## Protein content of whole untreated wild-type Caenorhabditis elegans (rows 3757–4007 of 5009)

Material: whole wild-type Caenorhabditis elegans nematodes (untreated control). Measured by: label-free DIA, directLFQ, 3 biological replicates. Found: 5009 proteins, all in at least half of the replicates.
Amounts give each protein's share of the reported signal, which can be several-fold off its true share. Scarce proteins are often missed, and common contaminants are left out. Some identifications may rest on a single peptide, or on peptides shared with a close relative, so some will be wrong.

3757. ugt-8 – glucuronosyltransferase | 4.7 ppm
3758. klu-1 – C2H2-type domain-containing protein | 4.7 ppm
3759. CELE_ZK105.1 – T20D4.11-like domain-containing protein | 4.7 ppm
3760. CELE_Y18D10A.11 – Dynein regulatory complex subunit 4 | 4.6 ppm
3761. nxf-2 – Nuclear RNA export factor 2 | 4.6 ppm
3762. srr-4 – Serpentine Receptor, class R | 4.6 ppm
3763. fbxa-65 – F-box domain-containing protein | 4.6 ppm
3764. aak-1 – 5'-AMP-activated protein kinase catalytic subunit alpha-1 | 4.6 ppm
3765. cyp-35a1 – CYtochrome P450 family | 4.6 ppm
3766. vrk-1 – Serine/threonine-protein kinase VRK1 | 4.6 ppm
3767. set-29 – SET domain-containing protein | 4.6 ppm
3768. nssp-60 – UPF0506 domain-containing protein | 4.6 ppm
3769. CELE_Y60A3A.21 – Conserved secreted protein | 4.6 ppm
3770. tlk-1 – Serine/threonine-protein kinase tousled-like 1 | 4.6 ppm
3771. imp-3 – IntraMembrane Protease (IMPAS) family | 4.6 ppm
3772. fusm-2 – Mitochondrial elongation factor G2 | 4.6 ppm
3773. C25G4.2 – Esterase C25G4.2 | 4.6 ppm
3774. mtp-18 – Mitochondrial fission process protein 1 | 4.6 ppm
3775. C03G6.17 – DUF1248 domain-containing protein | 4.6 ppm
3776. C04E12.4 – PAW domain-containing protein | 4.6 ppm
3777. vem-1 – Protein vem-1 | 4.6 ppm
3778. tbc-1 – TBC1 domain family member 23 | 4.6 ppm
3779. B0205.10 – Uncharacterized protein | 4.6 ppm
3780. cogc-1 – Conserved oligomeric Golgi complex subunit 1 | 4.6 ppm
3781. dys-1 – Dystrophin-1 | 4.6 ppm
3782. CELE_Y17G9B.5 – Evolutionarily conserved signaling intermediate in Toll pathway, mitochondrial | 4.6 ppm
3783. CELE_M04C9.3 – Pyroglutamyl-peptidase 1 | 4.6 ppm
3784. CELE_T01D1.3 – BPTI/Kunitz inhibitor domain-containing protein | 4.6 ppm
3785. srg-27 – Serpentine receptor class gamma | 4.6 ppm
3786. F36D4.5 – Desumoylating isopeptidase 1 homolog | 4.6 ppm
3787. unc-84 – Nuclear migration and anchoring protein unc-84 | 4.5 ppm
3788. CELE_T23G11.7 – HAUS6_N domain-containing protein | 4.5 ppm
3789. cisd-3.1 – Iron-binding zinc finger CDGSH type domain-containing protein | 4.5 ppm
3790. apd-3 – AP-3 complex subunit delta | 4.5 ppm
3791. let-413 – Protein Scribble homolog let-413 | 4.5 ppm
3792. epn-1 – ENTH domain-containing protein | 4.5 ppm
3793. igdb-2 – Ig-like and fibronectin type-III domain-containing protein 2 | 4.5 ppm
3794. ndc-80 – Kinetochore protein ndc-80 | 4.5 ppm
3795. btbd-10 – BTB domain-containing protein | 4.5 ppm
3796. CELE_Y41E3.1 – Sulfatase domain-containing protein | 4.5 ppm
3797. F10E9.4 – Uncharacterized protein F10E9.4 | 4.4 ppm
3798. CELE_W02D9.2 – Protein YIPF | 4.4 ppm
3799. pmp-3 – ATP-binding cassette sub-family D member 4 | 4.4 ppm
3800. B0207.5 – SUEL-type lectin domain-containing protein | 4.4 ppm
3801. cest-4 – Carboxylesterase type B domain-containing protein | 4.4 ppm
3802. ptr-4 – SSD domain-containing protein | 4.4 ppm
3803. CELE_T10B11.6 – Transmembrane protein 53 | 4.4 ppm
3804. rfc-1 – Replication factor C subunit 1 | 4.4 ppm
3805. CELE_H41C03.3 – Uncharacterized protein | 4.4 ppm
3806. set-14 – SET domain-containing protein 14 | 4.4 ppm
3807. hpo-39 – Uncharacterized protein | 4.4 ppm
3808. CELE_ZK858.2 – Uncharacterized protein | 4.4 ppm
3809. lam-3 – Laminin subunit alpha lam-3 | 4.4 ppm
3810. ZK643.5 – Uncharacterized protein ZK643.5 | 4.4 ppm
3811. cyld-1 – ubiquitinyl hydrolase 1 | 4.4 ppm
3812. psme-3 – Proteasome activator complex subunit 3 | 4.4 ppm
3813. htp-2 – HORMA domain-containing protein | 4.4 ppm
3814. fbxa-210 – F-box domain-containing protein | 4.4 ppm
3815. gcsh-1 – Glycine cleavage system H protein | 4.4 ppm
3816. C27B7.2 – Phospholipid scramblase | 4.4 ppm
3817. fre-1 – NADPH-dependent diflavin oxidoreductase 1 | 4.4 ppm
3818. CELE_R08B4.3 – CULT domain-containing protein | 4.4 ppm
3819. CELE_Y49A3A.3 – tRNA:m(4)X modification enzyme TRM13 | 4.4 ppm
3820. mboa-2 – O-acyltransferase | 4.4 ppm
3821. emr-1 – Emerin homolog 1 | 4.4 ppm
3822. ndx-1 – Putative nudix hydrolase 1 | 4.3 ppm
3823. dss-1 – Probable 26S proteasome complex subunit dss-1 | 4.3 ppm
3824. mcu-1 – Calcium uniporter protein, mitochondrial | 4.3 ppm
3825. cul-4 – Cullin-4 | 4.3 ppm
3826. ubxn-4 – UBX domain-containing protein 4 | 4.3 ppm
3827. csc-1 – Chromosome segregation and cytokinesis defective protein 1 | 4.3 ppm
3828. CELE_K11D12.13 – BPTI/Kunitz inhibitor domain-containing protein | 4.3 ppm
3829. metl-2 – tRNA N(3)-methylcytidine methyltransferase | 4.3 ppm
3830. ttr-20 – Transthyretin-like family protein | 4.3 ppm
3831. rnp-8 – RRM domain-containing protein | 4.3 ppm
3832. CELE_R10E9.2 – Major sperm protein | 4.3 ppm
3833. CELE_EEED8.14 – MATH domain-containing protein | 4.3 ppm
3834. pssy-1 – Phosphatidylserine synthase | 4.3 ppm
3835. rpc-25 – DNA-directed RNA polymerase III subunit RPC8 | 4.3 ppm
3836. T27F6.6 – Putative neutral sphingomyelinase | 4.3 ppm
3837. lgg-1 – Protein lgg-1 | 4.3 ppm
3838. pugs-8 – Cystatin domain-containing protein | 4.3 ppm
3839. CELE_Y71F9AR.4 – BON domain-containing protein | 4.3 ppm
3840. CELE_Y97E10AR.6 – BSD domain-containing protein | 4.3 ppm
3841. ntl-11 – CCR4-NOT transcription complex subunit 11 | 4.3 ppm
3842. etr-1 – RRM domain-containing protein | 4.3 ppm
3843. endu-2 – EndoU domain-containing protein | 4.3 ppm
3844. CELE_F59A6.12 – C6 domain-containing protein | 4.3 ppm
3845. CELE_F48C1.5 – DET1- and DDB1-associated protein 1 | 4.3 ppm
3846. CELE_F45D11.15 – B30.2/SPRY domain-containing protein | 4.3 ppm
3847. unc-101 – AP-1 complex subunit mu-1-I | 4.2 ppm
3848. CELE_T26A8.4 – C3H1-type domain-containing protein | 4.2 ppm
3849. algn-9 – Alpha-1,2-mannosyltransferase algn-9 | 4.2 ppm
3850. wdr-37 – WD repeat-containing protein 37 | 4.2 ppm
3851. rfl-1 – NEDD8-activating enzyme E1 catalytic subunit | 4.2 ppm
3852. CELE_T14B4.3 – VWFA domain-containing protein | 4.2 ppm
3853. plpp-1.3 – Phosphatidic acid phosphatase type 2/haloperoxidase domain-containing protein | 4.2 ppm
3854. mics-1 – Mitochondrial scaffolding protein 1 | 4.2 ppm
3855. thoc-2 – THO complex subunit 2 | 4.2 ppm
3856. rsd-6 – Tudor domain-containing protein | 4.2 ppm
3857. smg-6 – PIN domain-containing protein | 4.2 ppm
3858. ergi-2 – Endoplasmic reticulum-Golgi intermediate compartment protein 2 | 4.2 ppm
3859. aph-2 – Nicastrin | 4.2 ppm
3860. ints-5 – Integrator complex subunit 5 | 4.2 ppm
3861. ZK1098.3 – Uncharacterized protein ZK1098.3 | 4.2 ppm
3862. CELE_F17C11.12 – Major facilitator superfamily (MFS) profile domain-containing protein | 4.2 ppm
3863. let-355 – RNA helicase | 4.2 ppm
3864. sut-6 – FHA domain-containing protein | 4.2 ppm
3865. nhr-169 – Nuclear hormone receptor family member nhr-169 | 4.2 ppm
3866. CELE_F42F12.4 – Acireductone dioxygenase | 4.2 ppm
3867. pdp-1 – PPM-type phosphatase domain-containing protein | 4.2 ppm
3868. sqst-2 – ZZ-type domain-containing protein | 4.2 ppm
3869. CELE_F21D5.3 – Multicopper oxidase | 4.2 ppm
3870. argS – Arginine--tRNA ligase | 4.2 ppm
3871. C26F1.3 – Uncharacterized protein C26F1.3 | 4.2 ppm
3872. nadk-2 – NAD kinase 2, mitochondrial | 4.1 ppm
3873. spp-24 – Saposin B-type domain-containing protein | 4.1 ppm
3874. cfh-1 – Sushi domain-containing protein | 4.1 ppm
3875. lex-1 – Tat-binding homolog 7 | 4.1 ppm
3876. CELE_ZC374.2 – Fibronectin type-III domain-containing protein | 4.1 ppm
3877. CELE_Y71F9AL.12 – UAE_UbL domain-containing protein | 4.1 ppm
3878. tag-124 – Probable tRNA pseudouridine synthase tag-124 | 4.1 ppm
3879. vps-11 – Vacuolar protein sorting-associated protein 11 homolog | 4.1 ppm
3880. mdt-17 – Mediator of RNA polymerase II transcription subunit 17 | 4.1 ppm
3881. ndx-3 – Nudix hydrolase 3 | 4.1 ppm
3882. CELE_Y45F10A.7 – DEP domain-containing protein | 4.1 ppm
3883. CELE_Y73B6BL.27 – CS domain-containing protein | 4.1 ppm
3884. C34H4.1 – Amine oxidase | 4.1 ppm
3885. sgk-1 – Serine/threonine-protein kinase sgk-1 | 4.1 ppm
3886. clec-173 – C-type lectin domain-containing protein | 4.1 ppm
3887. CELE_F55A12.2 – Transmembrane protein | 4.1 ppm
3888. ZK512.8 – Uncharacterized protein ZK512.8 | 4.1 ppm
3889. bcs-1 – Mitochondrial chaperone BCS1 | 4.1 ppm
3890. CELE_F21A3.3 – EGF-like domain-containing protein | 4.1 ppm
3891. osm-11 – Notch ligand osm-11 | 4.1 ppm
3892. rbm-7 – RRM domain-containing protein | 4.1 ppm
3893. CELE_F54B3.1 – Protein SZT2 | 4 ppm
3894. CELE_K07H8.2 – SLC41A/MgtE integral membrane domain-containing protein | 4 ppm
3895. CELE_F10D11.6 – BPI1 domain-containing protein | 4 ppm
3896. mafr-1 – Repressor of RNA polymerase III transcription MAF1 | 4 ppm
3897. lact-9 – Beta-lactamase-related domain-containing protein | 4 ppm
3898. ric-8 – Chaperone ric-8 | 4 ppm
3899. CELE_K08F4.5 – Uncharacterized protein | 4 ppm
3900. tag-196 – Cathepsin F | 4 ppm
3901. nse-1 – Phorbol-ester/DAG-type domain-containing protein | 4 ppm
3902. CELE_Y48E1C.2 – carnosine N-methyltransferase | 4 ppm
3903. CELE_Y39E4B.10 – NR LBD domain-containing protein | 4 ppm
3904. CELE_W02D7.4 – aralkylamine N-acetyltransferase | 4 ppm
3905. CELE_T23G11.4 – Hepatocellular carcinoma-associated antigen 59 | 4 ppm
3906. CELE_ZC443.1 – NADP-dependent oxidoreductase domain-containing protein | 4 ppm
3907. cdk-5 – Cyclin-dependent-like kinase 5 | 4 ppm
3908. trpp-6 – Trafficking protein particle complex subunit 6B | 4 ppm
3909. daf-36 – Cholesterol 7-desaturase | 4 ppm
3910. rom-4 – Peptidase S54 rhomboid domain-containing protein | 4 ppm
3911. F33H2.3 – Acidic leucine-rich nuclear phosphoprotein 32-related protein 1 | 4 ppm
3912. pqn-68 – D-aminoacyl-tRNA deacylase | 4 ppm
3913. C16C8.16 – Ubiquitin-like domain-containing protein | 4 ppm
3914. C14B9.8 – Probable phosphorylase b kinase regulatory subunit alpha | 4 ppm
3915. CELE_F53F1.3 – NADP-dependent oxidoreductase domain-containing protein | 4 ppm
3916. CELE_Y51F10.11 | 4 ppm
3917. hid-1 – HID-1 | 3.9 ppm
3918. mtm-3 – Phosphatidylinositol-3,5-bisphosphate 3-phosphatase MTMR3 | 3.9 ppm
3919. CELE_Y94H6A.7 – Low molecular weight phosphotyrosine protein phosphatase | 3.9 ppm
3920. CELE_K06A5.2 – DUF389 domain membrane protein | 3.9 ppm
3921. mxt-1 – Eukaryotic translation initiation factor 4E-binding protein Mextli homolog | 3.9 ppm
3922. F40B5.2 – Putative metallophosphoesterase F40B5.2 | 3.9 ppm
3923. gsp-4 – Serine/threonine-protein phosphatase PP1-delta | 3.9 ppm
3924. tsr-1 – Xpo1 domain-containing protein | 3.9 ppm
3925. CELE_T01G5.8 – Uncharacterized protein | 3.9 ppm
3926. ung-1 – Uracil-DNA glycosylase | 3.9 ppm
3927. arrd-7 – Arrestin C-terminal-like domain-containing protein | 3.9 ppm
3928. CELE_T05B9.1 – Nuclear receptor domain-containing protein | 3.9 ppm
3929. metl-18 – protein-histidine N-methyltransferase | 3.9 ppm
3930. dpy-28 – Condensin complex subunit 1 | 3.9 ppm
3931. cox-7c – Cytochrome c oxidase polypeptide VIIc | 3.9 ppm
3932. tdpo-1 – Probable tyrosyl-DNA phosphodiesterase | 3.9 ppm
3933. CELE_Y55B1AR.2 – Flocculation protein FLO11 | 3.9 ppm
3934. ZK632.2 – Uncharacterized protein ZK632.2 | 3.9 ppm
3935. gro-1 – C2H2-type domain-containing protein | 3.9 ppm
3936. CELE_W03D8.8 – BAAT/acyl-CoA thioester hydrolase protein | 3.9 ppm
3937. mut-16 – MUTator | 3.9 ppm
3938. aat-9 – Amino acid transporter | 3.9 ppm
3939. mec-14 – NADP-dependent oxidoreductase domain-containing protein | 3.9 ppm
3940. spe-46 – Integral membrane protein | 3.9 ppm
3941. icln-1 – Methylosome subunit pICln | 3.9 ppm
3942. CELE_ZK1128.7 – SHSP domain-containing protein | 3.8 ppm
3943. ari-1.1 – E3 ubiquitin-protein ligase ari-1.1 | 3.8 ppm
3944. wbp-4 – U1-type domain-containing protein | 3.8 ppm
3945. hpo-11 – Protein kinase domain-containing protein | 3.8 ppm
3946. spp-17 – Saposin B-type domain-containing protein | 3.8 ppm
3947. C03A3.2 – Transmembrane protein 104 homolog | 3.8 ppm
3948. ddn-1 – Protein containing ALS2cr12 (ALS2CR12) signature | 3.8 ppm
3949. lsy-13 – ING family member lsy-13 | 3.8 ppm
3950. rbm-42 – RNA-binding protein 42 | 3.8 ppm
3951. cutc-1 – Copper homeostasis protein cutC homolog | 3.8 ppm
3952. CELE_F48E8.2 – E2F-associated phosphoprotein | 3.8 ppm
3953. C44H4.4 – Chorein N-terminal domain-containing protein | 3.8 ppm
3954. ints-9 – Beta-Casp domain-containing protein | 3.8 ppm
3955. ints-2 – INTegrator complex Subunit homolog | 3.8 ppm
3956. mei-1 – Meiotic spindle formation protein mei-1 | 3.7 ppm
3957. nas-37 – Zinc metalloproteinase nas-37 | 3.7 ppm
3958. fbf-2/fbf-1 – Fem-3 mRNA-binding factor 2 | 3.7 ppm
3959. CELE_Y71H2AM.3 – E3 ubiquitin-protein ligase E3D | 3.7 ppm
3960. cept-1 – diacylglycerol cholinephosphotransferase | 3.7 ppm
3961. simr-1 – Protein simr-1 | 3.7 ppm
3962. unc-64 – Syntaxin-1A homolog | 3.7 ppm
3963. smg-4 – UPF3 domain-containing protein | 3.7 ppm
3964. csk-1 – Tyrosine-protein kinase csk-1 | 3.7 ppm
3965. hmgr-1 – 3-hydroxy-3-methylglutaryl coenzyme A reductase | 3.7 ppm
3966. fcmt-1 – Cyclopropane-fatty-acyl-phospholipid synthase | 3.7 ppm
3967. CELE_Y32B12B.2 – F-box domain-containing protein | 3.7 ppm
3968. fbl-1 – Fibulin-1 | 3.7 ppm
3969. tre-4 – Trehalase | 3.7 ppm
3970. gcc-2 – GRIP and coiled-coil domain-containing protein 2 | 3.7 ppm
3971. luc-7l3 – Luc7-like protein 3 | 3.7 ppm
3972. unc-50 – Protein unc-50 | 3.7 ppm
3973. cox-11 – Cytochrome c oxidase assembly protein COX11, mitochondrial | 3.7 ppm
3974. ctf-4 – WDHD1/CFT4 second beta-propeller domain-containing protein | 3.7 ppm
3975. popl-4 – Ribonuclease P protein subunit p29 | 3.7 ppm
3976. Y105C5B.9 – Phytanoyl-CoA dioxygenase domain-containing protein 1 homolog | 3.6 ppm
3977. CELE_T10E9.4 – Domain of unknown function DX domain-containing protein | 3.6 ppm
3978. srp-1 – Serine or cysteine protease inhibitor | 3.6 ppm
3979. gldr-2 – PAP-associated domain-containing protein | 3.6 ppm
3980. gpd-4 – Glyceraldehyde-3-phosphate dehydrogenase 4 | 3.6 ppm
3981. CELE_K07F5.14 – NUC153 domain-containing protein | 3.6 ppm
3982. vsra-1 – Piwi domain-containing protein | 3.6 ppm
3983. spp-8 – Saposin B-type domain-containing protein | 3.6 ppm
3984. tag-65 – CID domain-containing protein | 3.6 ppm
3985. CELE_Y52B11A.10 – MI domain-containing protein | 3.6 ppm
3986. camt-1 – Calmodulin-binding transcription activator homolog 1 | 3.6 ppm
3987. xpd-1 – General transcription and DNA repair factor IIH helicase subunit XPD | 3.6 ppm
3988. T15H9.4 – Uncharacterized protein T15H9.4 | 3.6 ppm
3989. CELE_F25B4.8 – CENP-V/GFA domain-containing protein | 3.6 ppm
3990. cest-9.1 – Carboxylesterase type B domain-containing protein | 3.6 ppm
3991. CELE_D1069.3 – Hyccin | 3.6 ppm
3992. akt-2 – Serine/threonine-protein kinase akt-2 | 3.6 ppm
3993. znf-706 – Nx | 3.6 ppm
3994. dtmk-1 – Thymidylate kinase | 3.6 ppm
3995. C18F10.7 – Ankyrin repeat domain-containing protein | 3.5 ppm
3996. CELE_Y73F8A.26 – Leprecan-like alpha-helical domain-containing protein | 3.5 ppm
3997. CELE_T20B3.1 – Choline/carnitine acyltransferase domain-containing protein | 3.5 ppm
3998. lact-1 – Beta-lactamase-related domain-containing protein | 3.5 ppm
3999. parp-1 – Poly [ADP-ribose] polymerase 1 | 3.5 ppm
4000. C15A11.4 – Uncharacterized protein | 3.5 ppm
4001. nuaf-3 – NADH dehydrogenase [ubiquinone] 1 alpha subcomplex assembly factor 3 | 3.5 ppm
4002. gtf-2H2C – General transcription factor IIH subunit 2 | 3.5 ppm
4003. dlc-2 – Probable dynein light chain 2, cytoplasmic | 3.5 ppm
4004. argk-1 – arginine kinase | 3.5 ppm
4005. C55C3.1 – BPI2 domain-containing protein | 3.5 ppm
4006. marc-6 – RING-type E3 ubiquitin transferase | 3.5 ppm
4007. lin-65 – LIN-65L | 3.5 ppm